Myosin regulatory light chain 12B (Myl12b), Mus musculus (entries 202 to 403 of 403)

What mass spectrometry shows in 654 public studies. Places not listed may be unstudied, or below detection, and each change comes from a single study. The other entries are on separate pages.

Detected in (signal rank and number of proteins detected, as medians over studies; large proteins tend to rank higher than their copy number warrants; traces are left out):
colon epithelial cells | no. 930 of 4700 (5 studies, 170 to 1300)
heart | no. 770 of 3200 (24 studies, middle half 570 to 1000)
gastrocnemius muscle | no. 650 of 2300 (4 studies, 280 to 1600)
Renca cells | no. 420 of 920 (1 study)
Hoxb8-FL cells | no. 720 of 2600 (1 study)
Th2 cells | no. 1200 of 7100 (1 study)
skeletal muscle fibers | no. 580 of 1700 (2 studies, 300 to 860)
dentate gyrus granule cell layer | no. 880 of 3700 (1 study)
KPK cells | no. 870 of 3700 (1 study)
right atrium | no. 1100 of 5500 (2 studies, 460 to 1700)
IMG microglial cells | no. 1300 of 7700 (2 studies, 1200 to 1400)
B16-F10 cells | no. 1300 of 7400 (1 study)
colon secretory progenitor cells | no. 500 of 1100 (1 study)
Purkinje cells | no. 780 of 2600 (1 study)
spermatocytes | no. 1300 of 7000 (1 study)
colon tuft cells | no. 460 of 830 (1 study)
retina | no. 900 of 3100 (9 studies, middle half 780 to 1100)
blood plasma | no. 670 of 1700 (2 studies, 330 to 1000)
cardiomyocytes | no. 1200 of 5800 (2 studies, 1000 to 1500)
colon epithelium (Mus musculus with Citrobacter rodentium) | no. 1300 of 6300 (1 study)
forebrain | no. 1100 of 4700 (2 studies, 660 to 1600)
heart infarct border zone | no. 910 of 2900 (1 study)
lens | no. 930 of 3100 (2 studies, 740 to 1100)
corpus callosum | no. 1100 of 4500 (1 study)
lens fiber cells | no. 820 of 2300 (1 study)
dorsal root ganglion macrophages | no. 740 of 1900 (1 study)
heart left ventricle | no. 870 of 2500 (4 studies, 400 to 1500)
midbrain | no. 1200 of 5100 (1 study)
sperm | no. 1000 of 3400 (2 studies, 590 to 1500)
cortical thymic epithelial cells | no. 970 of 2900 (1 study)
small mesenteric artery | no. 600 of 1100 (1 study)
skeletal muscle | no. 1100 of 3500 (12 studies, middle half 770 to 1200)
olfactory bulb | no. 1000 of 3200 (2 studies, 890 to 1200)
Y1 cells | no. 1100 of 3400 (1 study)
neural retina | no. 1600 of 6200 (2 studies, 1500 to 1600)
quadriceps muscle | no. 1000 of 2600 (2 studies, 940 to 1100)
pancreatic cancer cells | no. 1700 of 7100 (1 study)
KP-1 cells | no. 1200 of 3600 (1 study)
left atrium | no. 1500 of 5300 (2 studies, 520 to 2500)
middle cerebral artery | no. 720 of 1100 (1 study)
tendon | no. 1300 of 3000 (2 studies, 890 to 1600)
muscle-tendon junction | no. 1400 of 3400 (1 study)
ventral tegmental area | no. 1300 of 3200 (1 study)
round spermatids | no. 1900 of 6100 (2 studies, 1800 to 2000)
right ventricle | no. 1700 of 4900 (2 studies, 750 to 2700)
hippocampal neurons | no. 2400 of 8000 (1 study)
BV-2 cells | no. 2200 of 6200 (3 studies, 480 to 2300)
primary neurons | no. 2900 of 9200 (1 study)
MIN6 cells | no. 2800 of 8300 (1 study)
ML-1 cells | no. 2600 of 7000 (1 study)
medial prefrontal cortex | no. 1600 of 2400 (1 study)
nucleus accumbens | no. 2600 of 5400 (1 study)
skin fibroblasts | no. 2600 of 5400 (1 study)
embryo head | no. 3700 of 7400 (1 study)

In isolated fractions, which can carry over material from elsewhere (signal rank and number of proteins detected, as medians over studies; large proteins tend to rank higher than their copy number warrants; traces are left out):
bone marrow neutrophils, neutrophil extracellular traps | no. 64 of 4600 (1 study)
E0771 LM2 cells, plasma membrane | no. 57 of 3300 (1 study)
bone marrow neutrophils, neutrophil extracellular traps (Mus musculus with SFTS virus) | no. 68 of 4200 (1 study)
lung, insoluble fraction | no. 54 of 2000 (1 study)
lung, nuclear extract | no. 110 of 7400 (1 study)
iKras PDAC cells, OOPS organic phase | no. 87 of 2600 (1 study)
astrocytes, culture medium | no. 110 of 3400 (1 study)
small intestinal epithelial cells, cytosol | no. 160 of 4900 (1 study)
lung, soluble fraction | no. 100 of 1900 (1 study)
small intestinal epithelial cells, membranes | no. 200 of 6400 (1 study)
gonadal white adipocytes, culture medium | no. 250 of 6900 (1 study)
Matrigel, extracellular matrix | no. 65 of 460 (1 study)
bone marrow, cytoplasm | no. 260 of 7300 (1 study)
Engelbreth-Holm-Swarm sarcoma, extracellular matrix | no. 130 of 1600 (1 study)
embryonic stem cells, mitotic chromosomes | no. 200 of 3100 (1 study)
primary hepatocytes, culture medium | no. 190 of 2900 (1 study)
sciatic nerve, myelin | no. 110 of 1000 (1 study)
adipocytes, extracellular vesicles | no. 150 of 1800 (1 study)
mesothelial cells, cytosol | no. 240 of 4200 (1 study)
kidney, nuclear extract | no. 350 of 7200 (1 study)
spinal cord, insoluble fraction | no. 270 of 3800 (1 study)
placenta, extracellular vesicles | no. 160 of 1200 (1 study)
RAW264.7 cells, phagosomes | no. 240 of 2800 (1 study)
brain, extracellular vesicles | no. 320 of 3700 (1 study)
GT1-7 cells, mitochondria | no. 310 of 3400 (1 study)
lung, extracellular vesicles | no. 330 of 2600 (1 study)
bone marrow, membranes | no. 630 of 8500 (1 study)
cortical neurons, membranes | no. 320 of 1900 (1 study)
mesothelial cells, membranes | no. 560 of 6000 (1 study)
brain endothelial cells, extracellular vesicles | no. 520 of 4900 (1 study)
prostate dorsolateral lobe, extracellular matrix | no. 260 of 1200 (1 study)
MC3T3-E1 cells, matrix vesicles | no. 310 of 1600 (1 study)
macrophages, ribosomes | no. 290 of 1400 (1 study)
embryonic stem cells, nucleus | no. 440 of 3100 (1 study)
3T3-J2 fibroblasts, culture medium | no. 280 of 1100 (1 study)
urinary bladder, integral membranes | no. 360 of 1800 (1 study)
lung, integral membranes | no. 400 of 2200 (1 study)
striatum, synaptosomes | no. 760 of 7800 (1 study)
liver, nuclear extract | no. 720 of 6500 (1 study)
liver, cytoplasm | no. 780 of 6600 (1 study)
hippocampus, synaptosomes | no. 610 of 4000 (4 studies, 510 to 1300)
blood serum, depleted of abundant proteins | no. 400 of 1700 (2 studies, 170 to 620)
GT1-7 cells, light organelle pellet | no. 580 of 3500 (1 study)
embryonic fibroblasts, chromatin gradient fraction 4 | no. 460 of 1900 (1 study)
brain endothelial cells, culture medium | no. 480 of 2000 (1 study)
cerebellum, synaptic membranes | no. 600 of 3000 (1 study)
bone marrow-derived macrophages, phagosomes | no. 520 of 2100 (1 study)
dermal microvascular endothelial cells, extracellular vesicles | no. 650 of 3300 (1 study)
iKras PDAC cells, RNA-bound proteins (OOPS interface) | no. 540 of 2200 (1 study)
brain and spinal cord, myelin | no. 790 of 4400 (1 study)
intestinal organoids, mitochondria | no. 630 of 2700 (1 study)
brain, membranes | no. 830 of 4000 (2 studies, 360 to 1300)
neocortex, 80S ribosomes | no. 640 of 2200 (1 study)
induced regulatory T cells, cell surface | no. 680 of 2400 (1 study)
brain, pericentric heterochromatin | no. 750 of 2800 (1 study)
prefrontal cortex, synaptic membranes | no. 810 of 3100 (1 study)
T-cell blasts, T-cell immunological synaptosomes | no. 850 of 3300 (1 study)
cerebral cortex, cytosol | no. 1300 of 8200 (1 study)
brown adipocytes, mitochondria | no. 900 of 3200 (1 study)
hippocampus, synaptic membranes | no. 860 of 2900 (1 study)
T-cell blasts, exosomes | no. 960 of 3500 (1 study)
cerebral cortex, synaptoneurosomes | no. 1500 of 8600 (1 study)
hippocampus, cytosol | no. 1500 of 7800 (1 study)
cancer-associated fibroblasts, culture medium | no. 970 of 3400 (1 study)
MH-S cells, extracellular vesicles | no. 1100 of 4300 (1 study)
liver, membranes | no. 990 of 3500 (1 study)
cerebral cortex, synaptosomes | no. 1600 of 8100 (1 study)
liver, post-nuclear supernatant | no. 1100 of 3800 (1 study)

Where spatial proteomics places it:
actin-binding proteins | cortical neurons, primary neurons

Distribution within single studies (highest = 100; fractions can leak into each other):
mesangial cells 100, glomerular endothelial cells 27, podocytes 24
kidney 100, brain 40, liver 39
intestinal villus 100, intestinal crypt (Paneth cell-enriched) 59, intestinal smooth muscle 45
spleen 100, thymus 91, lung 90, kidney 3
cultured microglia 100, microglia 20, BV-2 cells 19
large intestine 100, lung 91, kidney 88, liver 84, down to spleen 18
fractions of neural stem cells: cytosol 100, whole 60, nucleus 39
fractions of 4T1 cells: 2800 g pellet 100, blebbisomes 89, large extracellular vesicles 74, motile vesicles 12, down to small extracellular vesicles 9

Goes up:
myotubes (72-96 h of differentiation) vs myoblasts (0-24 h of differentiation) [C2C12 mouse myoblast cultures]: 1.6-fold (n=2)
72 h of epiblast-like cell induction vs untreated [mouse embryonic stem cells (E14TG2a) differentiated towards epiblast-like cells]: 1.9-fold (n=4)
Lsd1 knockout vs wild type [mouse CCE embryonic stem cells]: 1.4-fold (n=4)
heterozygous Chchd10 mutant knock-in vs wild type [heart tissue of mice]: 1.4-fold (n=4)
desmin knock-out vs wild type [left ventricular cardiac tissue of six-month-old mice]: 1.6-fold (n=5)
unilateral ureteral obstruction vs sham operation [kidney of adult mice]: 1.7-fold (n=5)
high-fat diet vs standard diet, in wild-type mice [kidney of adult mice]: 4.6-fold (n=4)
Apc/Smad4 intestinal cancer cachexia vs wild-type littermates, males [liver of C57BL/6N-background mice]: 1.5-fold (n=2)
SEKI melanoma xenograft cachexia vs tumour-free controls, males [liver of BALB/c nude mice]: 1.3-fold (n=2)
CCl4 vs olive oil control [liver of male C57BL/6 mice]: 1.6-fold (n=3)
hepatocyte Tsc1 knockout with RagA GTP vs wild type [livers of adult female mice after 24 h fasting]: 2-fold (n=4)
hepatocyte-specific Atg7 knockout vs control [cytoplasmic fraction of livers from 3-month-old C57BL/6 mice]: 1.9-fold
hepatocyte Atg7 knockout with p62 S351A vs control [cytoplasmic fraction of livers from 3-month-old C57BL/6 mice]: 1.6-fold
LPS plus insulin vs saline control [lung of adult male C57BL/6 mice]: 2-fold (n=3)
monocytic MDSC vs TAM [purified monocytic myeloid-derived suppressor cells differentiated ex vivo from bone marrow of C57BL/6 mice vs ex vivo differentiated bone marrow-derived myeloid cells of C57BL/6 mice cultured in B16F0-MCSF conditioned medium]: 3-fold (n=3)
valinomycin vs vehicle [mouse NIH-3T3 fibroblasts]: 1.9-fold (n=3)
skin incision vs sham [skin of mice]: 1.5-fold (n=3)
smooth muscle-specific LRP1 knockout vs wild type [superior mesenteric artery of 14-week-old mice]: 2-fold (n=4)
human aromatase overexpression (AROM+) vs wild type [testis of 11-month-old male mice]: 2.5-fold (n=3)
NHWD870 (4 mg/kg, 3 weeks) vs untreated [testis of six-week-old male C57 mice]: 1.4-fold (n=3)

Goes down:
low-quality vs standard-quality feeder layer, medium at 6 h [conditioned medium of lethally irradiated mouse 3T3-J2 fibroblast feeder cells]: 1.8-fold (n=3)
obese vs lean mice, SEC-isolated AdEVs [adipocyte-derived extracellular vesicles from epididymal white adipose tissue of male C57BL/6J mice, isolated by size-exclusion chromatography]: 1.5-fold (n=4)
TLR9 ligand added vs none, in wild-type B cells stimulated with anti-IgM and anti-CD40 [splenic CD23+ B cells from mice, purified and stimulated in vitro]: 1.4-fold (n=4)
TLR9 ligand added vs none, in Rock1 knockout B cells stimulated with anti-IgM and anti-CD40 [splenic CD23+ B cells from mice, purified and stimulated in vitro]: 1.4-fold (n=4)
anti-CD40 + IL-4 (40 h) vs naive [B cells purified from lymph nodes of adult C57BL/6 mice]: 1.7-fold (n=3)
anti-IgM + anti-CD40 + IL-4 (40 h) vs naive [B cells purified from lymph nodes of adult C57BL/6 mice]: 1.7-fold (n=3)
anti-IgM + IL-4 (40 h) vs naive [B cells purified from lymph nodes of adult C57BL/6 mice]: 1.7-fold (n=3)
5 days after Trypanosoma brucei brucei infection vs before infection, in haptoglobin-knockout mice [blood plasma of haptoglobin-knockout mice]: 3.5-fold (n=4)
DSS colitis day 80 vs healthy [decellularized extracellular matrix of colon from mice]: 1.8-fold (n=5)
CRM12 C. rodentium-attached cells (6 dpi) vs uninfected [EpCAM+ colonic epithelial cells sorted from distal colon of C57BL/6 mice]: 1.3-fold (n=3)
EGF + bFGF vs bFGF alone (10-day culture) [astrocytes cultured from postnatal cerebral cortex of C57BL/6J mice]: 1.5-fold (n=4)
CYLD-deficient vs wild-type, day 4 of reprogramming [mouse embryonic fibroblasts and early iPSC colonies during reprogramming with Yamanaka factors]: 1.5-fold (n=3)
day 3 vs day 0 of reprogramming, wild-type [mouse embryonic fibroblasts and early iPSC colonies during reprogramming with Yamanaka factors]: 5.8-fold (n=3)
day 3 vs day 0 of reprogramming, CYLD-deficient [mouse embryonic fibroblasts and early iPSC colonies during reprogramming with Yamanaka factors]: 4.2-fold (n=3)
catalytic-mutant LSD1 (A540E/K662A) rescue vs Lsd1 knockout [mouse CCE embryonic stem cells]: 1.9-fold (n=4)
postnatal day 1 vs embryonic day 15.5, wild type [whole lenses of postnatal day 1 C57BL/6J mice vs whole lenses of embryonic day 15.5 C57BL/6J mice]: 1.3-fold (n=3)
NPLC0393 vs no NPLC0393, both with CCl4 [liver of male C57BL/6 mice]: 1.4-fold (n=3)
IMT vs vehicle, both on a chow diet [ultrapure mitochondria isolated from liver of adult male C57BL/6N mice on a chow diet]: 2.2-fold (n=3)
day 21 vs day 7 of osteogenic differentiation [matrix vesicles isolated from extracellular matrix of MC3T3-E1 mouse osteoblast cultures]: 2-fold (n=3)
osmotic stress (sucrose 450 mosm/L, 24 h) vs control medium, both mock transfected [mouse embryonic fibroblast (MEF) cells]: 1.5-fold (n=5)
Mettl9 knockout vs wild type [neural stem cells differentiated in culture from mouse E14 embryonic stem cells]: 1.5-fold (n=3)

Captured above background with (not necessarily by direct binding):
Nex-TurboID vs wild type without TurboID [streptavidin pull-downs of biotinylated proteins from brain of adult mice]: 2.1-fold (n=3)
Twinkle-K320E-APEX2 vs empty vector [APEX2 proximity-labelling streptavidin pull-downs from mouse C2C12 myoblasts]: 4.8-fold (n=3)
GFP-Eps8 pull-down vs GFP alone, both treated with 50 µM CK-666 for 1 h [anti-GFP pull-downs from mouse CAD cells]: quantified only in Eps8 CK-666 (n=5)
GFP-Eps8-deltaCAP pull-down vs GFP alone, both DMSO [GFP-trap pull-downs from mouse CAD cells]: 13-fold (n=4)
PI(3,4,5)P3 beads vs control beads [PIP-bead pull-downs from mouse CD4+ T cells]: 2.3-fold (n=2)
HDAC6 pull-down in wild-type vs HDAC6 knockout cells, both treated with cytochalasin D [anti-HDAC6 pull-downs from mouse fibroblast cells]: 50-fold (n=3)
HDAC6 pull-down in wild-type vs HDAC6 knockout cells, both unstressed [anti-HDAC6 pull-downs from mouse fibroblast cells]: 3.2-fold (n=3)
wild-type Cplx4 peptide pull-down vs SNARE-binding-deficient mutant Cplx4 peptide pull-down [Cplx4 peptide affinity purifications from detergent extracts of adult mouse retina]: 3.5-fold (n=6, technical repeats)
Flag-EZH1 pull-down vs untagged control [anti-FLAG pull-downs from testis nuclear extracts of adult mice]: quantified only in EZH1-Flag (n=3)

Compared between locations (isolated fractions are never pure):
MoVes vs large EVs [extracellular vesicles from mouse 4T1 breast cancer cells]: 7.2-fold lower (n=3)
isolated brain endothelial cells vs full brain tissue [Mus musculus]: 1.8-fold higher (n=4)
GFP-positive interneurons vs GFP-negative cells, both sham [Mus musculus]: 1.6-fold lower (n=6)
crypt region (Paneth cell-enriched) vs villi [laser-capture microdissected regions of mouse small intestine]: 1.7-fold lower (n=3)
kidney vs brain [Mus musculus]: 2.5-fold higher (n=2)
kidney vs liver, ZT4 [Mus musculus nuclear extract]: 2.2-fold higher (n=3)
kidney vs liver, ZT7 [Mus musculus nuclear extract]: 2-fold higher (n=3)
lung vs kidney [Mus musculus]: 27-fold higher (n=3)
lung vs liver, ZT7 [Mus musculus nuclear extract]: 4.3-fold higher (n=3)
lung vs liver, ZT10 [Mus musculus nuclear extract]: 7.1-fold higher (n=3)
mesangial cells vs endothelial cells [Mus musculus]: 3.8-fold higher (n=5)
nucleus vs cytosol [mouse neural stem cells]: 2.4-fold lower (n=4)
exosomes vs parental cell lysate [Mus musculus T-cell blasts]: 2.7-fold lower (n=3)

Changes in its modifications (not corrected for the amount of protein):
K151 ubiquitylation (GlyGly on lysine) (Q3THE2): MuRF1 overexpression vs empty vector control [tibialis anterior muscle of adult C57BL/6 mice electroporated with plasmid]: 5-fold higher (n=4)
S20 phosphorylation (Q3THE2): EPO vs untreated, wild-type JAK2 [mouse Ba/F3 pro-B cells expressing JAK2]: 1.7-fold lower (n=4)
S20 phosphorylation (Q3THE2): ruxolitinib and EPO vs EPO alone, wild-type JAK2 [mouse Ba/F3 pro-B cells expressing JAK2]: 1.6-fold higher (n=4)
S20 phosphorylation (Q3THE2): 72 h of epiblast-like cell induction vs untreated [mouse embryonic stem cells (E14TG2a) differentiated towards epiblast-like cells]: 2.3-fold higher (n=4)
T19 phosphorylation (Q3THE2): MEK inhibitor vs DMSO [mouse Ba/F3 pro-B cells expressing JAK2 V617F]: 2.2-fold lower (n=4)
T19 phosphorylation (Q3THE2): Ybx1 shRNA knockdown vs non-targeting shRNA [mouse Ba/F3 pro-B cells expressing JAK2 V617F]: 1.5-fold higher (n=4)
T19 phosphorylation (Q3THE2): Fgfr2 lacking exon 18 fused to Bicc1 vs full-length Fgfr2 fused to Bicc1 [mouse NMuMG mammary epithelial cells stably expressing the indicated construct]: 1.5-fold lower (n=3)
Y156 phosphotyrosine (Q3THE2): Fgfr2 lacking exon 18 vs full-length Fgfr2 [mouse NMuMG mammary epithelial cells stably expressing the indicated construct]: 1.8-fold lower (n=3)